# Rattus norvegicus Purine nucleoside phosphorylase (Pnp)

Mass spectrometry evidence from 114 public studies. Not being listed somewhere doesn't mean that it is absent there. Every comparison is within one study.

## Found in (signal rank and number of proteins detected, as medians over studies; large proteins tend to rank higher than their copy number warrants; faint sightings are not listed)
lung	no. 100 of 5100 (3 studies, 87 to 140)
NR8383 macrophages	no. 69 of 1300 (1 study)
cerebrospinal fluid	no. 71 of 990 (1 study)
spleen	no. 120 of 2600 (1 study)
cochlea	no. 140 of 2000 (1 study)
glomerulus	no. 250 of 6200 (1 study)
ovary	no. 150 of 2400 (1 study)
primary hepatocytes	no. 160 of 2200 (1 study)
NR8383 cells	no. 210 of 3700 (2 studies, 73 to 350)
thymus	no. 220 of 3800 (1 study)
bronchoalveolar lavage fluid	no. 79 of 470 (1 study)
neurointermediate lobe of pituitary	no. 340 of 7400 (2 studies, 270 to 400)
liver	no. 220 of 3000 (14 studies, middle half 190 to 290)
colon	no. 170 of 1800 (1 study)
C6 cells	no. 150 of 1100 (2 studies, 140 to 160)
prostate	no. 300 of 3900 (1 study)
submandibular gland	no. 350 of 4700 (1 study)
cerebral cortex	no. 360 of 3900 (1 study)
saliva	no. 110 of 360 (1 study)
bone marrow mesenchymal stromal cells	no. 510 of 7300 (1 study)
right atrium	no. 500 of 5700 (1 study)
kidney	no. 430 of 4000 (6 studies, 390 to 550)
left atrium	no. 530 of 5600 (1 study)
cerebellar white matter	no. 500 of 4900 (1 study)
kidney tubules	no. 550 of 5900 (1 study)
periodontal ligament	no. 100 of 190 (1 study)
medial amygdala	no. 500 of 4500 (1 study)
cardiomyocyte-neuron co-culture	no. 380 of 2500 (1 study)
astrocytes	no. 360 of 2200 (2 studies, 140 to 580)
neocortex	no. 440 of 3300 (1 study)
cultured neuronal cells	no. 610 of 6300 (1 study)
lateral septum	no. 480 of 3800 (1 study)
visual cortex	no. 370 of 1900 (1 study)
testis	no. 460 of 3000 (4 studies, 340 to 620)
spinal cord	no. 640 of 5500 (4 studies, 440 to 2200)
biotube graft	no. 350 of 1600 (1 study)
cerebellum molecular layer	no. 640 of 5100 (1 study)
spermatocytes	no. 590 of 4300 (1 study)
spermatids	no. 610 of 4200 (1 study)
left ventricle	no. 720 of 5400 (1 study)
brain	no. 560 of 3200 (9 studies, middle half 350 to 680)
heart left ventricle	no. 590 of 3300 (4 studies, 470 to 840)
hippocampus	no. 680 of 4200 (10 studies, middle half 460 to 1000)
trigeminal ganglion	no. 770 of 4800 (1 study)
spinal dorsal horn	no. 470 of 1700 (1 study)
nucleus accumbens	no. 920 of 5900 (2 studies, 870 to 960)
oligodendrocyte precursor cells	no. 700 of 3400 (1 study)
right ventricle	no. 680 of 3200 (2 studies, 670 to 680)
medial prefrontal cortex	no. 810 of 4500 (1 study)
skin	no. 340 of 780 (1 study)
frontal cortex	no. 1000 of 5800 (2 studies, 890 to 1100)
skeletal muscle	no. 710 of 2600 (2 studies, 580 to 850)
Sertoli cells	no. 940 of 4400 (1 study)
PC12 cells	no. 860 of 3600 (3 studies, 150 to 1300)
cortical neurons	no. 870 of 3300 (2 studies, 380 to 1400)
heart ventricle	no. 700 of 2100 (1 study)
primitive heart tube	no. 1400 of 7100 (1 study)
retina	no. 450 of 690 (1 study)
INS-1E cells	no. 1800 of 10000 (1 study)
heart	no. 870 of 2100 (13 studies, middle half 720 to 980)
cardiomyocytes	no. 1100 of 3500 (4 studies, 930 to 1600)
RCS cells	no. 1100 of 3400 (1 study)
cardiac fibroblasts	no. 1100 of 2800 (1 study)
ependymal cells	no. 740 of 1100 (1 study)
heart primordium	no. 1900 of 7200 (1 study)
urine	no. 980 of 1900 (1 study)
INS-1 cells	no. 1600 of 5000 (1 study)
muscle	no. 900 of 1400 (1 study)
atrial cardiomyocytes	no. 2300 of 4400 (1 study)

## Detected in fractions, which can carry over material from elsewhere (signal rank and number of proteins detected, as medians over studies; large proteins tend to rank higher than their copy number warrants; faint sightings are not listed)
outer renal cortex, depleted of abundant proteins	no. 85 of 1500 (1 study)
juxtamedullary renal cortex, depleted of abundant proteins	no. 87 of 1500 (1 study)
prefrontal cortex, cytosol	no. 90 of 1200 (2 studies, 89 to 92)
prefrontal cortex, synaptosol	no. 86 of 850 (1 study)
primary hepatocytes, culture medium	no. 86 of 720 (1 study)
NR8383 cells, culture medium	no. 73 of 450 (1 study)
prefrontal cortex, non-synaptic mitochondria	no. 110 of 960 (1 study)
NR8383 macrophages, culture medium	no. 85 of 540 (1 study)
PC12 cells, culture medium	no. 240 of 1900 (1 study)
C6 cells, culture medium	no. 140 of 630 (1 study)
cultured neuronal cells, culture medium	no. 320 of 2900 (1 study)
liver, microsomes	no. 450 of 5400 (1 study)
INS-1E cells, cytoplasm	no. 840 of 6800 (1 study)
prefrontal cortex, synaptosomes	no. 480 of 1800 (1 study)
striatum, membranes	no. 610 of 2400 (1 study)
hippocampus, synaptoneurosomes	no. 960 of 3800 (1 study)
frontal cortex, synaptosomes	no. 1500 of 6700 (1 study)

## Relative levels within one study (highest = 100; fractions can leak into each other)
lung 100, liver 74, spleen 70, kidney 32, down to skeletal muscle 8
lung 100, kidney 50, skeletal muscle 24, testis 23
liver 100, kidney 51, testis 41, brain 36
fractions of INS-1E cells: cytoplasm 100, whole 31, membranes 1, nucleus 1

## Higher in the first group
MCAO with 7 days reperfusion vs sham — right cerebral cortex of adult rats — 2-fold (n=4)
MCAO with 14 days reperfusion vs sham — right cerebral cortex of adult rats — 1.9-fold (n=4)
myocardial infarction vs sham operation, 15 days after operation — heart tissue of rats — 3.7-fold (n=3)
15 days vs day of myocardial infarction, untreated — heart tissue of rats — 1.5-fold (n=3)
Tbx18 transduction vs GFP transduction — neonatal rat ventricular myocytes in culture — 1.5-fold (n=5)

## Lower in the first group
bile acid diet (1% w/w, 10 days) vs control diet — colonic epithelial cells isolated from male Wistar Munich rats — 1.5-fold (n=5)
3D spheroid culture vs 2D monolayer culture — primary cells from DMBA-induced mammary tumours of female Wistar rats, expanded in culture — 1.5-fold (n=5)

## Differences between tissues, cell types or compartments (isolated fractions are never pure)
brain vs liver — Rattus norvegicus — 2.7-fold lower (n=3)
cardiac fibroblasts vs cardiomyocytes — Rattus norvegicus — 1.9-fold higher (n=3)
cytoplasm vs total lysate — Rattus norvegicus INS-1E cells — 2.5-fold higher (n=3)
membrane fraction vs total lysate — Rattus norvegicus INS-1E cells — 40-fold lower (n=3)
nucleus vs total lysate — Rattus norvegicus INS-1E cells — 35-fold lower (n=3)
kidney vs lung — Rattus norvegicus — 2.9-fold lower (n=8, technical repeats)
kidney vs liver — Rattus norvegicus — 2.2-fold lower (n=3)
tubules vs glomeruli, after ex vivo perifusion — Rattus norvegicus — 2.1-fold lower (n=3)
liver vs brain — Rattus norvegicus — 2.7-fold higher (n=8, technical repeats)
lung vs kidney — Rattus norvegicus — 1.9-fold higher (n=4)
skeletal muscle vs liver, both fresh frozen — Rattus norvegicus — 8.3-fold lower (n=4)
leg muscle vs kidney — Rattus norvegicus — 1.9-fold lower (n=4)
testis vs liver, both fresh frozen — Rattus norvegicus — 2-fold lower (n=4)
testis vs kidney — Rattus norvegicus — 2.1-fold lower (n=4)
testis vs liver — Rattus norvegicus — 2.2-fold lower (n=3)